== LOC100193263 40S ribosomal protein S26, Zea mays ==

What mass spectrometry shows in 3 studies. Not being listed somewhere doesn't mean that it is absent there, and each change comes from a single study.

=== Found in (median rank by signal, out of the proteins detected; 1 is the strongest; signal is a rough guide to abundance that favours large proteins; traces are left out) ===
• root: rank 430 of 2200 (3 studies, 420 to 2600)

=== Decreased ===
• live vs autoclaved Andropogon inoculum, both under drought — roots of greenhouse-grown maize plants inoculated with Andropogon virginicus soil rhizobiota — 2.7-fold (n=3)
• live vs autoclaved Andropogon inoculum, both under ambient moisture — roots of greenhouse-grown maize plants inoculated with Andropogon virginicus soil rhizobiota — 2.2-fold (n=3)